## Bacillus subtilis yuiF (Putative amino acid transporter YuiF)

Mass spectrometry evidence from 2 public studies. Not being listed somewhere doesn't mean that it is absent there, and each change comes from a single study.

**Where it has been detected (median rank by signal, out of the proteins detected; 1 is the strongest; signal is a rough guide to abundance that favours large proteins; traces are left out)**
  cultured cells | #1100 of 1600 (1 study)

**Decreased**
  Bacillus subtilis strain 168 (KM0) cells grown in mineral salt medium | 75 g/L surfactin (10 min) vs untreated | 1.6-fold (n=3)
  pellicle biofilm of Bacillus subtilis NCIB 3610 | 20 h vs 8 h of biofilm growth | 1.8-fold (n=3)